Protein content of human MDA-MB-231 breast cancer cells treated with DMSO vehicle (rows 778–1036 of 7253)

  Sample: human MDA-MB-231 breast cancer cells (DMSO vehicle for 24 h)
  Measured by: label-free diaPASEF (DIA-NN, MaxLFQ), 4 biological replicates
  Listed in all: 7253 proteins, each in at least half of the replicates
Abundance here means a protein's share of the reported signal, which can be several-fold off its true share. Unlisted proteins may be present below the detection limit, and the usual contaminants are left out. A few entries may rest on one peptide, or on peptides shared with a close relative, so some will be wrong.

| gene | description | amount (%) | found in |
| --- | --- | --- | --- |
| HSD17B12 | Very-long-chain 3-oxoacyl-CoA reductase | 0.024 | 4/4 |
| FARSA | Phenylalanine--tRNA ligase alpha subunit | 0.024 | 4/4 |
| CPSF6 | Cleavage and polyadenylation specificity factor subunit 6 | 0.024 | 4/4 |
| S100A6 | Protein S100-A6 | 0.024 | 4/4 |
| VAPA | Vesicle-associated membrane protein-associated protein A | 0.024 | 4/4 |
| SLC25A11 | Mitochondrial 2-oxoglutarate/malate carrier protein | 0.024 | 4/4 |
| TIA1/TIAL1 | Cytotoxic granule associated RNA binding protein TIA1 | 0.024 | 4/4 |
| EIF4A2 | Eukaryotic initiation factor 4A-II | 0.024 | 4/4 |
| PSMD13 | 26S proteasome non-ATPase regulatory subunit 13 | 0.024 | 4/4 |
| F3 | Tissue factor | 0.024 | 4/4 |
| RBM39 | RNA-binding protein 39 | 0.024 | 4/4 |
| LMAN2 | Vesicular integral-membrane protein VIP36 | 0.024 | 4/4 |
| IMMT | MICOS complex subunit MIC60 | 0.024 | 4/4 |
| TXNL1 | Thioredoxin-like protein 1 | 0.024 | 4/4 |
| SMS | Spermine synthase | 0.024 | 4/4 |
| MYBBP1A | Myb-binding protein 1A | 0.023 | 4/4 |
| RAB5C | Ras-related protein Rab-5C | 0.023 | 4/4 |
| SEPTIN9 | Septin-9 | 0.023 | 4/4 |
| TBL2 | Transducin beta-like protein 2 | 0.023 | 4/4 |
| ATP5F1C | ATP synthase F(1) complex subunit gamma, mitochondrial | 0.023 | 4/4 |
| EFTUD2 | 116 kDa U5 small nuclear ribonucleoprotein component | 0.023 | 4/4 |
| NUTF2 | Nuclear transport factor 2 | 0.023 | 4/4 |
| KTN1 | Kinectin | 0.023 | 4/4 |
| MKI67 | Proliferation marker protein Ki-67 | 0.023 | 4/4 |
| PAK2 | Serine/threonine-protein kinase PAK 2 | 0.023 | 4/4 |
| PFKL/PFKP | ATP-dependent 6-phosphofructokinase, liver type | 0.023 | 4/4 |
| HLA-A | HLA class I histocompatibility antigen, A alpha chain | 0.023 | 4/4 |
| PPP3CA | Protein phosphatase 3 catalytic subunit alpha | 0.023 | 4/4 |
| ACTR1B/ACTR1A | Beta-centractin | 0.023 | 4/4 |
| YWHAH | 14-3-3 protein eta | 0.023 | 4/4 |
| NOP58 | Nucleolar protein 58 | 0.023 | 4/4 |
| PRDX4 | Peroxiredoxin-4 | 0.023 | 4/4 |
| API5 | Apoptosis inhibitor 5 | 0.023 | 4/4 |
| DDX17 | Probable ATP-dependent RNA helicase DDX17 | 0.023 | 4/4 |
| ALDH2 | Aldehyde dehydrogenase, mitochondrial | 0.023 | 4/4 |
| IKBIP | Inhibitor of nuclear factor kappa-B kinase-interacting protein | 0.023 | 4/4 |
| PGRMC2 | Membrane-associated progesterone receptor component 2 | 0.023 | 4/4 |
| HUWE1 | E3 ubiquitin-protein ligase HUWE1 | 0.023 | 4/4 |
| EFHD2/EFHD1 | EF-hand domain-containing protein D2 | 0.023 | 4/4 |
| AP2A1 | AP-2 complex subunit alpha-1 | 0.023 | 4/4 |
| ARF6 | ADP-ribosylation factor 6 | 0.023 | 4/4 |
| VPS35 | Vacuolar protein sorting-associated protein 35 | 0.022 | 4/4 |
| ELOB | Elongin-B | 0.022 | 4/4 |
| DLD | Dihydrolipoyl dehydrogenase, mitochondrial | 0.022 | 4/4 |
| AIMP2 | Aminoacyl tRNA synthase complex-interacting multifunctional protein 2 | 0.022 | 4/4 |
| SNRPA1 | U2 small nuclear ribonucleoprotein A' | 0.022 | 4/4 |
| ERO1B/ERO1A | ERO1-like protein beta | 0.022 | 4/4 |
| DYNC1I2 | Cytoplasmic dynein 1 intermediate chain 2 | 0.022 | 4/4 |
| QARS1 | Glutamine--tRNA ligase | 0.022 | 4/4 |
| EIF4G2 | Eukaryotic translation initiation factor 4 gamma 2 | 0.022 | 4/4 |
| PSMD9 | 26S proteasome non-ATPase regulatory subunit 9 | 0.022 | 4/4 |
| ACIN1 | Apoptotic chromatin condensation inducer in the nucleus | 0.022 | 4/4 |
| GCN1 | Stalled ribosome sensor GCN1 | 0.022 | 4/4 |
| RCC2 | Protein RCC2 | 0.022 | 4/4 |
| MAGED2/MAGED1 | Melanoma-associated antigen D2 | 0.022 | 4/4 |
| DNAJA2 | DnaJ homolog subfamily A member 2 | 0.022 | 4/4 |
| MCM4 | DNA replication licensing factor MCM4 | 0.022 | 4/4 |
| RPL37A | Large ribosomal subunit protein eL43 | 0.022 | 4/4 |
| RANGAP1 | Ran GTPase-activating protein 1 | 0.022 | 4/4 |
| EIF2B3 | Translation initiation factor eIF2B subunit gamma | 0.022 | 4/4 |
| GRSF1 | G-rich sequence factor 1 | 0.022 | 4/4 |
| DDX1 | ATP-dependent RNA helicase DDX1 | 0.022 | 4/4 |
| CAND1 | Cullin-associated NEDD8-dissociated protein 1 | 0.022 | 4/4 |
| MYO1C | Unconventional myosin-Ic | 0.022 | 4/4 |
| S100A11 | Protein S100-A11 | 0.022 | 4/4 |
| EMD | Emerin | 0.022 | 4/4 |
| AP2S1 | AP-2 complex subunit sigma | 0.022 | 4/4 |
| SPC25 | Kinetochore protein Spc25 | 0.022 | 4/4 |
| REEP5 | Receptor expression-enhancing protein 5 | 0.022 | 4/4 |
| WDR77 | Methylosome protein WDR77 | 0.022 | 4/4 |
| ARPC5L | Actin-related protein 2/3 complex subunit 5-like protein | 0.022 | 4/4 |
| PAFAH1B1 | Platelet-activating factor acetylhydrolase IB subunit beta | 0.022 | 4/4 |
| GALC | Galactocerebrosidase | 0.022 | 4/4 |
| FKBP3 | Peptidyl-prolyl cis-trans isomerase FKBP3 | 0.022 | 4/4 |
| ZC3H15 | Zinc finger CCCH domain-containing protein 15 | 0.022 | 4/4 |
| TUBA1A | Tubulin alpha-1A chain | 0.022 | 4/4 |
| SEC24C | Protein transport protein Sec24C | 0.022 | 4/4 |
| SNRPB2/SNRPA | U2 small nuclear ribonucleoprotein B'' | 0.022 | 4/4 |
| ABCF1 | ATP-binding cassette sub-family F member 1 | 0.022 | 4/4 |
| SRP68 | Signal recognition particle subunit SRP68 | 0.022 | 4/4 |
| ATAD3B/ATAD3A | ATPase family AAA domain-containing protein 3B | 0.022 | 4/4 |
| AP2M1 | AP-2 complex subunit mu | 0.022 | 4/4 |
| CAV1 | Caveolin-1 | 0.021 | 4/4 |
| LMNB2 | Lamin-B2 | 0.021 | 4/4 |
| NT5E | 5'-nucleotidase | 0.021 | 4/4 |
| GMPR2 | GMP reductase 2 | 0.021 | 4/4 |
| LAP3 | Cytosol aminopeptidase | 0.021 | 4/4 |
| RCC1 | Regulator of chromosome condensation | 0.021 | 4/4 |
| UBE2E1/UBE2E3/UBE2E2 | Ubiquitin-conjugating enzyme E2 E1 | 0.021 | 4/4 |
| UBAP2L | Ubiquitin-associated protein 2-like | 0.021 | 4/4 |
| MAT2B | Methionine adenosyltransferase 2 subunit beta | 0.021 | 4/4 |
| FSCN1 | Fascin | 0.021 | 4/4 |
| PPM1G | Protein phosphatase 1G | 0.021 | 4/4 |
| TARDBP | TAR DNA-binding protein 43 | 0.021 | 4/4 |
| PCMT1 | Protein-L-isoaspartate(D-aspartate) O-methyltransferase | 0.021 | 4/4 |
| OAT | Ornithine aminotransferase, mitochondrial | 0.021 | 4/4 |
| SAFB2/SAFB | Scaffold attachment factor B2 | 0.021 | 4/4 |
| RALA/RALB | Ras-related protein Ral-A | 0.021 | 4/4 |
| MAP1B | Microtubule-associated protein 1B | 0.021 | 4/4 |
| CYRIB | CYFIP-related Rac1 interactor B | 0.021 | 4/4 |
| ITGA2 | Integrin alpha-2 | 0.021 | 4/4 |
| ZMPSTE24 | CAAX prenyl protease 1 homolog | 0.021 | 4/4 |
| TOP1/TOP1MT | DNA topoisomerase 1 | 0.021 | 4/4 |
| AK1 | Adenylate kinase isoenzyme 1 | 0.021 | 4/4 |
| RBBP7 | Histone-binding protein RBBP7 | 0.021 | 4/4 |
| SNRPA | U1 small nuclear ribonucleoprotein A | 0.021 | 4/4 |
| RAB21 | Ras-related protein Rab-21 | 0.021 | 4/4 |
| CD9 | CD9 antigen | 0.021 | 4/4 |
| TWF1 | Twinfilin-1 | 0.021 | 4/4 |
| CSDE1 | Cold shock domain-containing protein E1 | 0.021 | 4/4 |
| GET3 | ATPase GET3 | 0.021 | 4/4 |
| MAD2L1 | Mitotic spindle assembly checkpoint protein MAD2A | 0.021 | 4/4 |
| TAF15 | TATA-binding protein-associated factor 2N | 0.021 | 4/4 |
| ARHGDIB | Rho GDP-dissociation inhibitor 2 | 0.021 | 4/4 |
| SPTLC2 | Serine palmitoyltransferase 2 | 0.021 | 4/4 |
| PSMD4 | 26S proteasome non-ATPase regulatory subunit 4 | 0.021 | 4/4 |
| LARS1 | Leucine--tRNA ligase, cytoplasmic | 0.021 | 4/4 |
| TFG | Protein TFG | 0.021 | 4/4 |
| ATP5PO | ATP synthase peripheral stalk subunit OSCP, mitochondrial | 0.021 | 4/4 |
| CDK1 | Cyclin-dependent kinase 1 | 0.02 | 4/4 |
| MTA2 | Metastasis-associated protein MTA2 | 0.02 | 4/4 |
| SNRPF | Small nuclear ribonucleoprotein F | 0.02 | 4/4 |
| DLAT | Dihydrolipoyllysine-residue acetyltransferase component of pyruvate dehydrogenase complex, mitochondrial | 0.02 | 4/4 |
| AIP | AH receptor-interacting protein | 0.02 | 4/4 |
| OTUB1 | Ubiquitin thioesterase OTUB1 | 0.02 | 4/4 |
| DNM2 | Dynamin-2 | 0.02 | 4/4 |
| GSPT1 | Eukaryotic peptide chain release factor GTP-binding subunit ERF3A | 0.02 | 4/4 |
| SURF4 | Surfeit locus protein 4 | 0.02 | 4/4 |
| MAT2A | S-adenosylmethionine synthase isoform type-2 | 0.02 | 4/4 |
| MANF | Mesencephalic astrocyte-derived neurotrophic factor | 0.02 | 4/4 |
| UBQLN4/UBQLN1 | Ubiquilin-4 | 0.02 | 4/4 |
| COPB2 | Coatomer subunit beta' | 0.02 | 4/4 |
| HNRNPUL1 | Heterogeneous nuclear ribonucleoprotein U-like protein 1 | 0.02 | 4/4 |
| KDELR1/KDELR2 | ER lumen protein-retaining receptor 1 | 0.02 | 4/4 |
| SYNGR2 | Synaptogyrin-2 | 0.02 | 4/4 |
| COPG1 | Coatomer subunit gamma-1 | 0.02 | 4/4 |
| CIT | Citron Rho-interacting kinase | 0.02 | 4/4 |
| UBE2O | (E3-independent) E2 ubiquitin-conjugating enzyme | 0.02 | 4/4 |
| PSPH | Phosphoserine phosphatase | 0.02 | 4/4 |
| MGST2 | Microsomal glutathione S-transferase 2 | 0.02 | 4/4 |
| LGALS3BP | Galectin-3-binding protein | 0.02 | 4/4 |
| PRPS2/PRPS1 | Ribose-phosphate pyrophosphokinase 2 | 0.02 | 4/4 |
| PRPS1 | Ribose-phosphate pyrophosphokinase 1 | 0.02 | 4/4 |
| PFKM/PFKL/PFKP | ATP-dependent 6-phosphofructokinase, muscle type | 0.02 | 4/4 |
| AK2 | Adenylate kinase 2, mitochondrial | 0.02 | 4/4 |
| DCTN2 | Dynactin subunit 2 | 0.02 | 4/4 |
| LSM2 | U6 snRNA-associated Sm-like protein LSm2 | 0.02 | 4/4 |
| NAA10 | N-alpha-acetyltransferase 10 | 0.02 | 4/4 |
| OGDH | 2-oxoglutarate dehydrogenase complex component E1 | 0.02 | 4/4 |
| HSD17B11 | Estradiol 17-beta-dehydrogenase 11 | 0.02 | 4/4 |
| SDHB | Succinate dehydrogenase [ubiquinone] iron-sulfur subunit, mitochondrial | 0.02 | 4/4 |
| PGM2 | Phosphopentomutase | 0.02 | 4/4 |
| RPA3 | Replication protein A 14 kDa subunit | 0.02 | 4/4 |
| IPO4 | Importin-4 | 0.02 | 4/4 |
| SNX11 | Sorting nexin-11 | 0.019 | 4/4 |
| TRIM25 | E3 ubiquitin/ISG15 ligase TRIM25 | 0.019 | 4/4 |
| GLOD4 | Glyoxalase domain-containing protein 4 | 0.019 | 4/4 |
| ADSL | Adenylosuccinate lyase | 0.019 | 4/4 |
| ALCAM | CD166 antigen | 0.019 | 4/4 |
| SPCS1 | Signal peptidase complex subunit 1 | 0.019 | 4/4 |
| CUL3 | Cullin-3 | 0.019 | 4/4 |
| EPB41L2 | Band 4.1-like protein 2 | 0.019 | 4/4 |
| G3BP2 | Ras GTPase-activating protein-binding protein 2 | 0.019 | 4/4 |
| ARL3 | ADP-ribosylation factor-like protein 3 | 0.019 | 4/4 |
| USP5 | Ubiquitin carboxyl-terminal hydrolase 5 | 0.019 | 4/4 |
| PCNP | PEST proteolytic signal-containing nuclear protein | 0.019 | 4/4 |
| TFAM | Transcription factor A, mitochondrial | 0.019 | 4/4 |
| NCDN | Neurochondrin | 0.019 | 4/4 |
| REXO2 | Oligoribonuclease, mitochondrial | 0.019 | 4/4 |
| SERPINB1/SERPINB8/SERPINB9 | Leukocyte elastase inhibitor | 0.019 | 4/4 |
| LMAN1 | Protein ERGIC-53 | 0.019 | 4/4 |
| NAP1L4 | Nucleosome assembly protein 1-like 4 | 0.019 | 4/4 |
| DHCR7 | 7-dehydrocholesterol reductase | 0.019 | 4/4 |
| ALDH9A1 | 4-trimethylaminobutyraldehyde dehydrogenase | 0.019 | 4/4 |
| PDAP1 | 28 kDa heat- and acid-stable phosphoprotein | 0.019 | 4/4 |
| GNA13 | Guanine nucleotide-binding protein subunit alpha-13 | 0.019 | 4/4 |
| DYNC1LI1 | Cytoplasmic dynein 1 light intermediate chain 1 | 0.019 | 4/4 |
| RAB18 | Ras-related protein Rab-18 | 0.019 | 4/4 |
| CNP | 2',3'-cyclic-nucleotide 3'-phosphodiesterase | 0.019 | 4/4 |
| UQCRC1 | Cytochrome b-c1 complex subunit 1, mitochondrial | 0.019 | 4/4 |
| PPCS | Phosphopantothenate--cysteine ligase | 0.019 | 4/4 |
| CLIP1 | CAP-Gly domain-containing linker protein 1 | 0.019 | 4/4 |
| PRRC1 | Protein PRRC1 | 0.019 | 4/4 |
| GAR1 | H/ACA ribonucleoprotein complex subunit 1 | 0.019 | 4/4 |
| EIF2B1 | Translation initiation factor eIF2B subunit alpha | 0.019 | 4/4 |
| FUBP3 | Far upstream element-binding protein 3 | 0.019 | 4/4 |
| PSMD1 | 26S proteasome non-ATPase regulatory subunit 1 | 0.019 | 4/4 |
| CTPS1 | CTP synthase 1 | 0.019 | 4/4 |
| MTDH | Protein LYRIC | 0.019 | 4/4 |
| EPHA2/EPHB2/EPHB4/… | Ephrin type-A receptor 2 | 0.019 | 4/4 |
| VPS29 | Vacuolar protein sorting-associated protein 29 | 0.019 | 4/4 |
| ACP1 | Low molecular weight phosphotyrosine protein phosphatase | 0.019 | 4/4 |
| TNPO1 | Transportin-1 | 0.019 | 4/4 |
| ACADM | Medium-chain specific acyl-CoA dehydrogenase, mitochondrial | 0.019 | 4/4 |
| PMPCB/UQCRC1 | Mitochondrial-processing peptidase subunit beta | 0.019 | 4/4 |
| UROD | Uroporphyrinogen decarboxylase | 0.019 | 4/4 |
| PFDN2 | Prefoldin subunit 2 | 0.019 | 4/4 |
| AARS1 | Alanine--tRNA ligase, cytoplasmic | 0.019 | 4/4 |
| TSPO | Translocator protein | 0.019 | 4/4 |
| NEDD8 | Ubiquitin-like protein NEDD8 | 0.019 | 4/4 |
| GSS | Glutathione synthetase | 0.019 | 4/4 |
| GNAS | Guanine nucleotide-binding protein G(s) subunit alpha isoforms short | 0.019 | 4/4 |
| UQCRC2 | Cytochrome b-c1 complex subunit 2, mitochondrial | 0.019 | 4/4 |
| ANLN | Anillin | 0.019 | 4/4 |
| CARS1 | Cysteine--tRNA ligase, cytoplasmic | 0.019 | 4/4 |
| HDLBP | Vigilin | 0.019 | 4/4 |
| PDHB | Pyruvate dehydrogenase E1 component subunit beta, mitochondrial | 0.018 | 4/4 |
| ARFGEF2 | Brefeldin A-inhibited guanine nucleotide-exchange protein 2 | 0.018 | 4/4 |
| MARS1 | Methionine--tRNA ligase, cytoplasmic | 0.018 | 4/4 |
| EIF3J | Eukaryotic translation initiation factor 3 subunit J | 0.018 | 4/4 |
| HLA-C | HLA class I histocompatibility antigen, C alpha chain | 0.018 | 4/4 |
| NDUFA4 | Cytochrome c oxidase subunit NDUFA4 | 0.018 | 4/4 |
| OXSR1 | Serine/threonine-protein kinase OSR1 | 0.018 | 4/4 |
| RDX | Radixin | 0.018 | 4/4 |
| SLC29A1 | Equilibrative nucleoside transporter 1 | 0.018 | 4/4 |
| PUM3 | Pumilio homolog 3 | 0.018 | 4/4 |
| RRM1 | Ribonucleoside-diphosphate reductase large subunit | 0.018 | 4/4 |
| HSD17B10 | 3-hydroxyacyl-CoA dehydrogenase type-2 | 0.018 | 4/4 |
| NTMT1 | N-terminal Xaa-Pro-Lys N-methyltransferase 1 | 0.018 | 4/4 |
| SLC25A6 | ADP/ATP translocase 3 | 0.018 | 4/4 |
| AP2A2/AP2A1 | AP-2 complex subunit alpha-2 | 0.018 | 4/4 |
| SUMO1 | Small ubiquitin-related modifier 1 | 0.018 | 4/4 |
| LSM6 | U6 snRNA-associated Sm-like protein LSm6 | 0.018 | 4/4 |
| DHCR24 | Delta(24)-sterol reductase | 0.018 | 4/4 |
| UBL5 | Ubiquitin-like protein 5 | 0.018 | 4/4 |
| DENR | Density-regulated protein | 0.018 | 4/4 |
| TM9SF3 | Transmembrane 9 superfamily member 3 | 0.018 | 4/4 |
| RAB8A/RAB8B | Ras-related protein Rab-8A | 0.018 | 4/4 |
| MCM5 | DNA replication licensing factor MCM5 | 0.018 | 4/4 |
| LETM1 | Mitochondrial proton/calcium exchanger protein | 0.018 | 4/4 |
| DAZAP1 | DAZ-associated protein 1 | 0.018 | 4/4 |
| LRRK1 | Leucine-rich repeat serine/threonine-protein kinase 1 | 0.018 | 2/4 |
| GFPT1 | Glutamine--fructose-6-phosphate aminotransferase [isomerizing] 1 | 0.018 | 4/4 |
| TBCA | Tubulin-specific chaperone A | 0.018 | 4/4 |
| PCYOX1 | Prenylcysteine oxidase 1 | 0.018 | 4/4 |
| SH3BGRL | Adapter SH3BGRL | 0.018 | 4/4 |
| MPDU1 | Mannose-P-dolichol utilization defect 1 protein | 0.018 | 4/4 |
| PPP1CA | Serine/threonine-protein phosphatase PP1-alpha catalytic subunit | 0.018 | 4/4 |
| PAK1/PAK2 | Serine/threonine-protein kinase PAK 1 | 0.018 | 4/4 |
| PPIH | Peptidyl-prolyl cis-trans isomerase H | 0.018 | 4/4 |
| SEC11A | Signal peptidase complex catalytic subunit SEC11A | 0.018 | 4/4 |
| DNMT1 | DNA (cytosine-5)-methyltransferase 1 | 0.018 | 4/4 |
| RRM2 | Ribonucleoside-diphosphate reductase subunit M2 | 0.018 | 4/4 |
| UBQLN2/UBQLN1 | Ubiquilin-2 | 0.018 | 4/4 |
| DLST | Dihydrolipoyllysine-residue succinyltransferase component of 2-oxoglutarate dehydrogenase complex, mitochondrial | 0.018 | 4/4 |
| NAPA | Alpha-soluble NSF attachment protein | 0.018 | 4/4 |
| ALDH7A1 | Alpha-aminoadipic semialdehyde dehydrogenase | 0.018 | 4/4 |
| TBL1XR1 | F-box-like/WD repeat-containing protein TBL1XR1 | 0.018 | 4/4 |
| UFD1 | Ubiquitin recognition factor in ER-associated degradation protein 1 | 0.018 | 4/4 |
| TUBB2A/TUBB2B | Tubulin beta-2A chain | 0.018 | 4/4 |
| PSMG2 | Proteasome assembly chaperone 2 | 0.018 | 4/4 |
| COX5B | Cytochrome c oxidase subunit 5B, mitochondrial | 0.018 | 4/4 |
| NSF | Vesicle-fusing ATPase | 0.018 | 4/4 |
| STOML2 | Stomatin-like protein 2, mitochondrial | 0.018 | 4/4 |
| GMFG/GMFB | Glia maturation factor gamma | 0.017 | 4/4 |
| MCMBP | Mini-chromosome maintenance complex-binding protein | 0.017 | 4/4 |
| MICOS10 | MICOS complex subunit MIC10 | 0.017 | 4/4 |
| UPF1 | Regulator of nonsense transcripts 1 | 0.017 | 4/4 |
| GRPEL1 | GrpE protein homolog 1, mitochondrial | 0.017 | 4/4 |